== FAHD2A (Fumarylacetoacetase-like C-terminal domain-containing protein), Sus scrofa ==

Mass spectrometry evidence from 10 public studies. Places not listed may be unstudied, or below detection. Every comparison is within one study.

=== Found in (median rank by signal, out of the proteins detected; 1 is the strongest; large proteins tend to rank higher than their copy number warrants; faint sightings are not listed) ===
• cerebral cortex | rank 240 of 4600 (1 study)
• caudate nucleus | rank 300 of 5100 (1 study)
• sperm | rank 180 of 1300 (1 study)
• heart | rank 370 of 2400 (1 study)
• skeletal muscle | rank 570 of 3000 (1 study)
• lung | rank 920 of 6100 (1 study)
• peripheral blood mononuclear cells | rank 760 of 2800 (1 study)
• granulosa cells | rank 940 of 3700 (2 studies, 780 to 1100)
• anterior pituitary cells | rank 1300 of 6400 (1 study)
• jejunum | rank 670 of 1300 (1 study)

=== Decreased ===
• jejunum of 7-day-old piglets; PEDV infection vs uninfected control: 2.8x (n=7)